**Mitochondrial fission regulator 2 (MTFR2) in Homo sapiens**

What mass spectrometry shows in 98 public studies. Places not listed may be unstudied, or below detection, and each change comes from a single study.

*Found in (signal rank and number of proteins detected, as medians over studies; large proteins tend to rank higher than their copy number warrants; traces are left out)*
- CD4+ T cells	no. 2400 of 7700 (1 study)
- Flp-In 293 cells	no. 3100 of 7700 (1 study)
- HAP1 cells	no. 3900 of 8500 (2 studies, 3000 to 4900)
- HL-60 cells	no. 3400 of 5900 (1 study)
- HEK293 Flp-In cells	no. 4100 of 8400 (1 study)
- CD8+ CAR-T cells	no. 3600 of 6400 (1 study)
- EA.hy926 cells	no. 4100 of 7900 (2 studies, 3900 to 4300)
- 22Rv1 cells	no. 3600 of 6000 (3 studies, 3000 to 5100)
- THP-1 cells	no. 3200 of 4800 (3 studies, 2200 to 3600)
- OCI-Ly1 cells	no. 4200 of 7900 (1 study)
- K562 cells	no. 4100 of 7300 (8 studies, middle half 3100 to 4400)
- Merkel cell carcinoma xenograft tumor (Homo sapiens with Mus musculus)	no. 5200 of 11000 (1 study)
- induced pluripotent stem cells	no. 4400 of 7800 (5 studies, 3600 to 6600)
- fibroblasts (Homo sapiens with Human betaherpesvirus 5)	no. 4200 of 6900 (1 study)
- HEK293 cells	no. 4700 of 7800 (4 studies, 4300 to 4900)
- induced neurons	no. 4800 of 7600 (1 study)
- fibroblasts	no. 4800 of 7600 (1 study)
- Jurkat cells	no. 4900 of 7700 (3 studies, 3200 to 4900)
- Ramos cells	no. 4700 of 6800 (1 study)
- U937 cells	no. 4900 of 7300 (1 study)
- A549 cells (Homo sapiens with Influenza A virus)	no. 5300 of 8600 (1 study)
- Flp-In T-REx 293 cells	no. 5200 of 8300 (1 study)
- HMy2.C1R cells	no. 5000 of 7700 (1 study)
- lymphoma cell lines	no. 5500 of 9100 (1 study)
- OV231 cells	no. 4900 of 7200 (1 study)
- NCI-H2030 cells	no. 5200 of 7900 (1 study)
- MCF7 cells	no. 5400 of 8600 (2 studies, 5300 to 5500)
- KBM-7 cells	no. 5100 of 7500 (1 study)
- trophectoderm-like cells	no. 5500 of 8600 (1 study)
- HEK293T cells	no. 5200 of 7800 (5 studies, 3500 to 5900)
- NALM-6 cells	no. 5300 of 8100 (1 study)
- Huh7 cells	no. 5700 of 9100 (2 studies, 4200 to 7200)
- KCNR cells	no. 5700 of 8700 (1 study)
- MAST109 cells	no. 5700 of 8700 (1 study)
- 1321N1 cells	no. 6600 of 11000 (1 study)
- HCT116 cells	no. 5900 of 8500 (4 studies, 3800 to 6900)
- T-REx-293 cells	no. 6200 of 8900 (1 study)
- MDA-MB-468 cells	no. 6900 of 11000 (1 study)
- embryoid bodies	no. 6600 of 9500 (1 study)
- iPSC-derived cardiomyocytes	no. 7200 of 11000 (1 study)

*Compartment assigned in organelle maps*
- mitochondrion	NCI-H1568 cells, NCI-H1975 cells, NCI-H2009 cells, NCI-H727 cells, HEK293 cells, THP-1 cells
- mitochondrial membrane	HCC827 cells, MCF7 cells, NCI-H322 cells, U251 cells

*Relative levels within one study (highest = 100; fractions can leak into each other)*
- haematopoietic and lymphoid cancer cell lines 100, upper aerodigestive tract cancer cell lines 87, large intestine cancer cell lines 80, endometrium cancer cell lines 64, down to thyroid cancer cells 25
- BT-549 cells 100, HCC1937 cells 83, SK-BR-3 cells 79, LCC2 cells 79, down to HCC1187 cells 54

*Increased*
- primary B cells isolated from human peripheral blood and cultured; EBV infection (2 days) vs uninfected: 2.3x (n=3)
- primary B cells isolated from human peripheral blood and cultured; EBV infection (4 days) vs uninfected: 6.7x (n=3)
- primary B cells isolated from human peripheral blood and cultured; EBV infection (7 days) vs uninfected: 5x (n=3)
- primary B cells isolated from human peripheral blood and cultured; EBV infection (14 days) vs uninfected: 4.6x (n=3)
- primary B cells isolated from human peripheral blood and cultured; EBV infection (28 days) vs uninfected: 4.6x (n=3)
- human HCT116 colorectal cancer cells; BRG1 knockout after 8 months vs early time point: 1.6x (n=2)
- human HEK293 wild-type cells; hypoxia (1% O2, 1 week) vs normoxia (21% O2): 2x (n=3)
- human HEK293T cells; HBO1 overexpression vs empty vector: quantified only in HBO1 overexpression (n=3)
- human HMC3 microglial cells; Torin2 (24 h) vs DMSO: 1.9x (n=3)
- human HT-1080 cells; NCGC-6782 (1 µM, 24 h) vs DMSO: 3.9x (n=4)
- human K562 leukemia cells; CDS2 knockout vs control sgRNA: 2.1x (n=4)
- early-stage non-small cell lung cancer tumours; squamous cell carcinoma vs adenocarcinoma: 1.4x (n=32)
- early-stage non-small cell lung cancer tumours; large cell carcinoma vs adenocarcinoma: 1.5x (n=22)
- early-stage non-small cell lung cancer tumours; large cell neuroendocrine carcinoma vs adenocarcinoma: 1.8x (n=10)
- human MEL202 uveal melanoma cells with SF3B1 R625G mutation; talazoparib (50 nM, 48 h) vs DMSO: 1.3x (n=3)
- human PaTu-8902 pancreatic cancer cells; 500 nM brequinar (7 days) vs DMSO: 1.6x (n=3)
- human PaTu-8902 pancreatic cancer cells; 5 uM brequinar (7 days) vs DMSO: 1.7x (n=3)
- human PSN1 pancreatic cancer cells; JNJ-64619178 plus indisulam (96 h) vs DMSO: 2.1x (n=8)
- human SK-MEL-2 melanoma cells; CDS2 knockout vs control sgRNA: quantified only in SK-MEL-2 sgCDS2 (n=4)
- human U251 glioblastoma cells under continuous temozolomide treatment; temozolomide for 10 days vs untreated: 1.6x (n=5)
- human U251 glioblastoma cells under continuous temozolomide treatment; temozolomide for 21 days vs untreated: 1.6x (n=5)

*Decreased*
- human A431 epidermoid carcinoma cells; gefitinib (48 h) vs untreated, both with control siRNA: 1.3x (n=3)
- FACS-sorted erythroid cells from in vitro differentiation of human CD34+ hematopoietic stem and progenitor cells; orthochromatic stage vs polychromatophilic stage: 1.8x (n=4)
- human HepG2 hepatoma cells; diclofenac plus interleukin-6 vs interleukin-6 alone: 1.6x (n=3)
- human HepG2 hepatoma cells; acetaminophen vs DMSO vehicle: 1.5x (n=3)
- human HT29 colorectal cancer cells; PHD2 and GSTP1 double knockout vs control: 1.6x (n=3)
- NP-40-insoluble fraction of human IMR90 lung fibroblasts; replicative senescent vs proliferative, both ATP-supplemented: quantified only in Proliferative ATP (n=4)
- proliferative early-passage human IMR90 lung fibroblasts; serum starvation (0.01% FBS, 1 day) vs complete medium: quantified only in untreated (n=3)
- human IMR90 lung fibroblasts; replicative senescence vs proliferative, both treated with 8 uM Bortezomib for 4 h: 1.5x (n=4)
- H9 human embryonic stem cells differentiating into induced neurons by NGN2 induction; day 2 vs day 0 of neuronal differentiation: 1.5x (n=2)
- H9 human embryonic stem cells differentiating into induced neurons by NGN2 induction; day 4 vs day 0 of neuronal differentiation: 3.2x (n=2)
- H9 human embryonic stem cells differentiating into induced neurons by NGN2 induction; day 6 vs day 0 of neuronal differentiation: 3x (n=2)
- H9 human embryonic stem cells differentiating into induced neurons by NGN2 induction; day 8 vs day 0 of neuronal differentiation: 4.9x (n=2); this study has 2 more such comparisons
- human induced pluripotent stem cells differentiated into keratinocytes in culture; day 17 of differentiation vs day 0: quantified only in Day 0 (n=5)
- human KOLF2.1J iPSCs differentiated into neurons in culture; day 3 of neuronal differentiation vs undifferentiated iPSCs: 4.1x (n=5)
- human MCF7 breast cancer cells; STARD7 shRNA knockdown vs control shRNA: quantified only in control (n=3)
- human MM.1S multiple myeloma cells; YKL-06-102 (24 h) vs DMSO: 1.6x (n=2)
- human MOLM-14 acute myeloid leukemia cells; 100 nM crenolanib vs DMSO control: 1.4x (n=3)
- human MOLM-14 acute myeloid leukemia cells; crenolanib plus HPI-1 combination vs DMSO control: 1.5x (n=3)
- human NCI-H1944 lung adenocarcinoma cells; IFN-γ (48 h) vs no IFN-γ, both with negative control siRNA: 1.4x (n=3)
- human NCI-H1944 lung adenocarcinoma cells; IFN-γ (48 h) vs no IFN-γ, both with PTP4A1 siRNA: 1.8x (n=3)
- human OCI-Ly18 diffuse large B cell lymphoma cells; DOT1L inhibitor plus EZH2 inhibitor vs DMSO: 2x (n=4)
- human PANC-1 pancreatic cancer cells; RMC-7977 (168 h) vs DMSO: 1.5x (n=3)
- human PaTu-8988T pancreatic cancer cells; 5 uM brequinar (24 h) vs DMSO: 1.5x (n=3)
- human SW1222 colorectal cancer cells; hypoxia vs normoxia, both at pH 6.4: 2.8x (n=3)
- human SW1222 colorectal cancer cells; acidic pH 6.4 vs pH 7.4, both in hypoxia: 1.7x (n=3)

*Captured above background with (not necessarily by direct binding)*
- anti-FLAG pull-downs from human cultured cells; FLAG-DICER pull-down vs empty vector pull-down, both with control siRNA: quantified only in DICER siCTRL (n=3)
- anti-GFP pull-downs from human HEK293T cells transiently expressing GFP-fusion proteins; GFP-TRIB3 N-terminal deletion pull-down vs GFP alone: 6.8x (n=3)
- anti-FLAG pull-downs from mitochondria of human HEK293T cells; TOMM22-FLAG pull-down vs empty vector pull-down, both after tBu-PhoX crosslinking: quantified only in TOMM22-FLAG crosslinked (n=5)
- anti-His pull-downs from human HEK293T Flp-In T-REx cells after DSP cross-linking and digitonin lysis; AFG3L2 E408Q-His pull-down vs cells without His-tagged bait: 2.9x (n=4)
- streptavidin pull-downs of biotinylated proteins from human RKO cells expressing TurboID-TRIM52 vs streptavidin pull-downs of biotinylated proteins from human RKO cells expressing TurboID-EGFP; TurboID-TRIM52 pull-down vs TurboID-EGFP pull-down, both with epoxomicin: 2.9x (n=3)
- biotin-azide Neutravidin pull-downs of photo-crosslinked probe-labelled proteins from human SJSA-1 cells; OP-1 probe (10 µM) vs null probe (20 µM): quantified only in OP-1 probe (n=4)
- APEX2 proximity-labelling streptavidin pull-downs from human U2OS Flp-In T-REx cells expressing mitochondria-anchored FRB-FIS1; APEX2-ULK1-K46I vs APEX2 alone, both tethered to mitochondria: 3.1x (n=3)

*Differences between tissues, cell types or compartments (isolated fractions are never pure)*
- human neural stem cells; nucleus vs whole cell input: 1.7x higher (n=4)
- human neural stem cells; nucleus vs cytosol: 1.7x higher (n=4)
- Homo sapiens; PC3 vs 22RV1 cells, both vehicle controls in full medium: 4.1x lower (n=2)

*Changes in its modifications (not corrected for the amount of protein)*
- S119 phosphorylation (Q6P444): human BL-2 Burkitt lymphoma cells; 30 min anti-IgM stimulation vs unstimulated, both with DMSO solvent: 1.7x higher (n=2)
- S119 phosphorylation (Q6P444): human MIA PaCa-2 pancreatic cancer cells; MRTX1257 (24 h) vs DMSO: 1.6x lower (n=4)
- S119 phosphorylation (Q6P444): human PANC-1 pancreatic carcinoma cells; vvDD-IL2 vaccinia virus infection vs mock: 1.6x lower (n=4)
- S291 phosphorylation (Q6P444): human BL-2 Burkitt lymphoma cells; 30 min anti-IgM stimulation vs unstimulated, both with DMSO solvent: 2.2x higher (n=2)
- S291 phosphorylation (Q6P444): human pancreatic ductal adenocarcinoma cells; copanlisib (24 h) vs vehicle control (24 h): 2.3x lower (n=3)
- S291 phosphorylation (Q6P444): human pancreatic ductal adenocarcinoma cells; copanlisib plus subasumstat (24 h) vs vehicle control (24 h): 2x lower (n=3)
- S305 phosphorylation (Q6P444): human DLD-1 cells; 10% serum (10 min) vs untreated: 2.1x higher (n=4)
- S305 phosphorylation (Q6P444): human HaCaT cells; 10% serum (10 min) vs untreated: 2.9x higher (n=4)
- S328 phosphorylation (Q6P444): human PANC-1 pancreatic carcinoma cells; vvDD-IL2 vaccinia virus infection vs mock: 1.5x lower (n=4)
- S379 phosphorylation (Q6P444): human PANC-1 pancreatic carcinoma cells; vvDD-IL2 vaccinia virus infection vs mock: 1.3x lower (n=4)